IleRS (Isoleucyl-tRNA synthetase), Drosophila melanogaster

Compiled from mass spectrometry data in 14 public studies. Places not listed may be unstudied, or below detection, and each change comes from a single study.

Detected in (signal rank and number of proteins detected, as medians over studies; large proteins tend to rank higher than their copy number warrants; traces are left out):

- trachea [no. 150 of 700 (1 study)]
- S2 cells (Drosophila melanogaster with Cricket paralysis virus) [no. 260 of 1400 (1 study)]
- S2 cells [no. 270 of 1400 (1 study)]
- testis [no. 590 of 5700 (1 study)]
- embryo [no. 330 of 1600 (1 study)]
- prepupa [no. 710 of 6900 (1 study)]
- larva [no. 780 of 5100 (2 studies, 530 to 1000)]
- flight muscle [no. 570 of 2200 (1 study)]
- midgut [no. 630 of 1400 (2 studies, 310 to 940)]
- head [no. 1600 of 5100 (2 studies, 1300 to 1900)]

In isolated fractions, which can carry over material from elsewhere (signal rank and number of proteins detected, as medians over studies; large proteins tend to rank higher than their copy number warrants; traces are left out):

- Kc167 cells, nucleus [no. 930 of 3600 (1 study)]

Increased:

- P. entomophila infection (16 h) vs uninfected — dissected guts of adult female Drosophila melanogaster — 1.7× (n=5)

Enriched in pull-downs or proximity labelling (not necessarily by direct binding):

- Cmb:GFP with GFP nanobody-TurboID vs flies without Cmb:GFP — streptavidin pull-downs from testes lysates of Drosophila expressing GFP nanobody-TurboID — 2.4× (n=3)
- SmD3::HA pull-down vs no-tag control — anti-HA pull-downs from wing imaginal discs of third-instar Drosophila melanogaster larvae — 3× (n=4)